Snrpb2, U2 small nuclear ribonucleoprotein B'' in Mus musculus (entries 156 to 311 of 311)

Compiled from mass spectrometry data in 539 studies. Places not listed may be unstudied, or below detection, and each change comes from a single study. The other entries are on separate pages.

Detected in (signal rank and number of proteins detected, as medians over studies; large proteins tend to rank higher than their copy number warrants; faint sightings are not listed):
- bone marrow pro/pre-B cells [#1800 of 4200 (1 study)]
- small cell lung cancer cells [#2100 of 5700 (1 study)]
- splenic CD4+ T cells [#1100 of 1700 (1 study)]
- preosteoclasts [#2100 of 5600 (1 study)]
- C2C12 myoblasts [#1200 of 1700 (1 study)]
- MIN6 cells [#2100 of 5600 (2 studies, 2000 to 2300)]
- pancreatic islets [#2400 of 7200 (4 studies, 2000 to 4000)]
- spleen T cells [#1600 of 3300 (1 study)]
- alveolar macrophages [#1800 of 4000 (1 study)]
- Pfa1 embryonic fibroblasts [#1300 of 1900 (1 study)]
- lung fibroblasts [#2500 of 7100 (1 study)]
- colon [#1900 of 4400 (8 studies, middle half 1500 to 2800)]
- granulosa cells [#1700 of 3200 (1 study)]
- Y1 cells [#1700 of 3400 (1 study)]
- cecum [#1900 of 4200 (1 study)]
- lineage-negative bone marrow cells [#1900 of 4000 (1 study)]
- epididymal white adipose tissue [#2200 of 5500 (4 studies, 1600 to 4700)]
- γδT17 cells [#2300 of 6100 (1 study)]
- Th2 cells [#2500 of 7200 (2 studies, 1600 to 3500)]
- submandibular gland [#1900 of 3900 (1 study)]
- calvaria [#2100 of 4600 (1 study)]
- stomach [#2700 of 7700 (3 studies, 2600 to 2900)]
- subcutaneous adipose tissue [#2800 of 8700 (1 study)]
- spleen B cells [#2400 of 5900 (2 studies, 2000 to 2800)]
- visceral adipose tissue [#3000 of 8700 (1 study)]
- hippocampus [#2300 of 5400 (16 studies, middle half 1900 to 3300)]
- aorta [#2100 of 4200 (2 studies, 1600 to 2600)]
- preCFU-E bone marrow progenitors [#2100 of 4400 (1 study)]
- brain endothelial cells [#2100 of 4300 (5 studies, 740 to 2300)]
- mast cells [#2600 of 6600 (1 study)]
- lung tumor [#2300 of 5000 (2 studies, 2000 to 2500)]
- circle of Willis [#2000 of 4000 (1 study)]
- olfactory bulb [#2300 of 5200 (2 studies, 2200 to 2500)]
- proximal colon [#2500 of 5900 (1 study)]
- MII oocytes [#2400 of 5200 (2 studies, 2100 to 2600)]
- lymph node fibroblastic reticular cells [#1700 of 2800 (1 study)]
- late 2-cell embryo [#2400 of 5200 (2 studies, 2000 to 2700)]
- kidney [#2700 of 6600 (11 studies, middle half 2200 to 3300)]
- cerebral cortex [#2500 of 5800 (10 studies, middle half 2100 to 3100)]
- peripheral nerve [#1800 of 2900 (1 study)]
- ileum [#2600 of 6100 (1 study)]
- tendon [#2000 of 3600 (1 study)]
- lung [#2700 of 6300 (14 studies, middle half 2300 to 3500)]
- mesangial cells [#2000 of 3500 (1 study)]
- liver [#2600 of 5500 (55 studies, middle half 2200 to 3100)]
- NSC-34 cells [#2700 of 6300 (1 study)]
- heart left ventricle [#2200 of 3900 (2 studies, 2000 to 2400)]
- distal colon [#2700 of 6000 (1 study)]
- glomerular endothelial cells [#2200 of 4000 (1 study)]
- T-cell blasts [#2300 of 4100 (1 study)]
- late 1-cell embryo [#2500 of 5200 (2 studies, 2100 to 3000)]
- bone marrow-derived dendritic cells [#2000 of 3200 (1 study)]
- small intestine epithelium [#2300 of 4200 (2 studies, 2000 to 2600)]
- liver endothelial cells [#2300 of 4100 (1 study)]
- hippocampal neurons [#3100 of 7300 (2 studies, 2600 to 3500)]
- thoracic aorta [#3200 of 7900 (1 study)]
- GT1-7 cells [#2200 of 3700 (1 study)]
- blood myeloid cells [#2800 of 6000 (1 study)]
- MH22a cells [#2900 of 6300 (1 study)]
- N9 microglia [#2900 of 6300 (1 study)]
- bEnd.3 cells [#2700 of 5300 (2 studies, 2100 to 3300)]
- C2C12 myotubes [#2300 of 3800 (3 studies, 1400 to 2500)]
- liver sinusoidal endothelial cells [#3100 of 6500 (1 study)]
- spinal cord macrophages [#3500 of 8400 (1 study)]
- striatum [#3000 of 6100 (6 studies, 2200 to 4600)]
- sciatic nerve [#3200 of 7000 (3 studies, 2800 to 3500)]
- alveolar type 2 cells [#2400 of 3700 (1 study)]
- synovial fluid cells [#2200 of 3100 (1 study)]
- podocytes [#2300 of 3500 (1 study)]
- prefrontal cortex [#3200 of 6200 (3 studies, 810 to 3400)]
- brain [#3100 of 6000 (23 studies, middle half 2200 to 3800)]
- heart [#2900 of 5000 (10 studies, middle half 2200 to 3400)]
- brown adipose tissue [#3200 of 6000 (5 studies, 2900 to 3800)]
- forebrain [#3600 of 7600 (1 study)]
- pericytes [#3000 of 5000 (1 study)]
- gonadal adipose tissue [#3400 of 6400 (1 study)]
- gastric epithelial cells [#2800 of 4400 (1 study)]
- primary hepatocytes [#3100 of 4900 (2 studies, 2700 to 3400)]
- astrocytes [#3600 of 6800 (2 studies, 2600 to 4700)]
- gonadal white adipocytes [#3900 of 7600 (1 study)]
- skeletal muscle [#3900 of 7500 (2 studies, 3200 to 4600)]
- diaphragm [#3600 of 6100 (1 study)]
- subcutaneous white adipose tissue [#3700 of 6100 (3 studies, 2800 to 3800)]
- ML-1 cells [#4000 of 7000 (1 study)]
- iKras PDAC cells [#3500 of 5100 (1 study)]
- kidney tubules [#3900 of 6100 (2 studies, 3400 to 4300)]
- cardiomyocytes [#3800 of 5800 (2 studies, 3500 to 4000)]
- adipose tissue [#4200 of 6500 (1 study)]
- hypothalamus [#4100 of 6300 (3 studies, 3900 to 4400)]
- cortical astrocytes [#4300 of 6500 (1 study)]
- thalamus [#5000 of 8800 (1 study)]

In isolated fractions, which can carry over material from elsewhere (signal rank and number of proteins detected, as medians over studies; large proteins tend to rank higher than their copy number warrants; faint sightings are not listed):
- C2C12 cells, nucleus [#210 of 5800 (1 study)]
- liver, pericentric heterochromatin [#150 of 2100 (1 study)]
- stem cells, chromatin [#260 of 4300 (1 study)]
- liver, nucleus [#220 of 2800 (1 study)]
- brain, nucleus [#250 of 3100 (1 study)]
- embryonic fibroblasts, chromatin gradient fraction 2 [#200 of 1900 (1 study)]
- forebrain excitatory neurons, nucleus [#250 of 2100 (1 study)]
- brain, pericentric heterochromatin [#300 of 2800 (1 study)]
- embryonic stem cells, nucleus [#430 of 5400 (2 studies, 340 to 520)]
- embryonic stem cells, acid-extracted histones [#220 of 1200 (1 study)]
- kidney, nuclear extract [#760 of 7200 (1 study)]
- pachytene/diplotene/diakinesis spermatocytes, chromatin [#410 of 2000 (1 study)]
- pluripotent stem cells, chromatin [#720 of 5600 (1 study)]
- bone marrow, cytoplasm [#950 of 7300 (1 study)]
- liver, nuclear extract [#930 of 6500 (1 study)]
- embryonic stem cells, chromatin [#750 of 3900 (4 studies, 420 to 1200)]
- bone marrow, membranes [#1100 of 8500 (1 study)]
- embryonic stem cells, nuclear extract [#710 of 3200 (2 studies, 630 to 800)]
- gonadal white adipocytes, culture medium [#1100 of 6900 (1 study)]
- mesothelial cells, membranes [#1100 of 6000 (1 study)]
- cortical cultures, culture medium [#690 of 2500 (1 study)]
- cortical cultures, culture medium (Mus musculus with Human alphaherpesvirus 1) [#730 of 2600 (1 study)]
- mesothelial cells, cytosol [#960 of 4200 (1 study)]
- hippocampus, cytosol [#1300 of 7800 (1 study)]
- J774 macrophages, light membranes [#840 of 3100 (1 study)]
- cerebral cortex, cytosol [#1400 of 8200 (1 study)]
- retina, membranes [#1000 of 4200 (1 study)]
- small intestinal epithelial cells, membranes [#1300 of 6400 (1 study)]
- lung, nuclear extract [#1500 of 7400 (1 study)]
- small intestinal epithelial cells, cytosol [#1300 of 4900 (1 study)]
- cortical neuron soma, soma [#1500 of 5800 (1 study)]
- brain microvessels, microvascular fragments [#2400 of 9100 (1 study)]

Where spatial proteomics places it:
- nucleus, non-chromatin [E14TG2a cells]
- nucleus [liver]

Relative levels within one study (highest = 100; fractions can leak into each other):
- blastocyst 100, 8-cell embryo 49, morula 41, MII oocytes 38, down to late 1-cell embryo 32
- microglia 100, BV-2 cells 27, cultured microglia 19
- small intestine 100, large intestine 90, bone marrow 89, spleen 83, down to heart 41
- paw skin 100, dorsal root ganglion 69, dorsal spinal cord 55, sciatic nerve 35
- fractions of neural stem cells: nucleus 100, cytosol 34, whole 29

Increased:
- trametinib plus nintedanib (7 days) vs untreated, in secreted proteins in concentrated culture supernatant of mouse 9091 pancreatic cancer cells: 1.7-fold (n=3)
- blastocyst vs full-grown oocyte, in blastocysts from C57BL/6J female x PWK/PhJ male mice, cultured in vitro from 8-cell embryos vs full-grown oocytes of C57BL/6J female mice: quantified only in Blastocyst (n=2)
- sorafenib vs DMSO, in C2C12 mouse myotubes: 1.7-fold (n=3)
- wild-type Citrobacter rodentium infection vs uninfected, in intestinal epithelial cells isolated from the colon of mice: 1.4-fold (n=2)
- unilateral ureteral obstruction vs sham operation, in kidney of adult mice: 2.2-fold (n=5)
- 24 h 2D culture of primary hepatocytes vs whole liver, in primary hepatocytes isolated from liver of adult male C57BL/6NTac mice and 2D-cultured vs liver of adult male C57BL/6NTac mice: 1.6-fold (n=8)
- IFN-γ activation vs resting, in phagosomes isolated from RAW264.7 mouse macrophages: 2.1-fold (n=3)
- Pkp2 conditional knockout vs control, in right ventricle of mice: 1.4-fold (n=5)

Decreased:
- activated vs naive, in primary B cells from mouse lymph nodes: 2-fold (n=3)
- transfected Kdo2-lipid A (1 ng/mL, 24 h) vs untreated, in immortalized bone-marrow-derived macrophages from mice: 2-fold (n=3)
- Pam3CSK4 priming then transfected lipid IVa vs untreated, in immortalized bone-marrow-derived macrophages from mice: 1.8-fold (n=3)
- 4 weeks vs 1 week of age, in kidney of C57BL/6J mice: 2.5-fold (n=10)
- postnatal day 5 vs day 2, in oocytes isolated from mouse ovaries: 1.7-fold (n=6)
- postnatal day 15 vs day 10, in oocytes isolated from mouse ovaries: 1.9-fold (n=6)

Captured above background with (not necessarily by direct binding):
- EU-labelled vs no-EU control, 2 h of NANOG degradation, in EU-RNA click-chemistry pull-downs from mouse embryonic stem cells: quantified only in EU 2 h (n=3)
- EU-labelled vs no-EU control, 6 h of NANOG degradation, in EU-RNA click-chemistry pull-downs from mouse embryonic stem cells: quantified only in EU 6 h (n=3)
- CLOCK pull-down vs IgG control, ZT4, in chromatin immunoprecipitates from formaldehyde-crosslinked kidney of C57BL/6N mice: quantified only in CLOCK ZT4 (n=4)
- pSer2-RNAPII pull-down vs IgG control, in anti-pSer2-RNAPII immunoprecipitates from mouse embryonic fibroblasts vs anti-IgG control immunoprecipitates from mouse embryonic fibroblasts: quantified only in pSer2-RNAPII IP (n=3)
- Biotin-pd7SK pull-down vs scrambled Biotin-scr control, in streptavidin pull-downs with biotinylated RNA oligonucleotides from lysate of mouse NSC-34 cells: 6.2-fold (n=3)
- 5' cap ssRNA vs 5' hydroxyl ssRNA, in nucleic acid affinity pull-downs from lysates of mouse RAW 264.7 macrophages: quantified only in ssRNA-CAP (n=4)

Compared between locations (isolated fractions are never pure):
- brain capillary fraction vs whole brain lysate, in Mus musculus: 2.2-fold higher (n=4)
- isolated brain endothelial cells vs full brain tissue, in Mus musculus: 5.5-fold higher (n=4)
- Lgr5-high cells vs Lgr5-low cells, in Mus musculus: 2.3-fold higher (n=12)
- nucleus vs whole cell input, in mouse neural stem cells: 3.4-fold higher (n=4)
- nucleus vs cytosol, in mouse neural stem cells: 2.8-fold higher (n=4)
- preCFU-E vs preMegE, both wild type, in Mus musculus: 2.1-fold higher (n=3)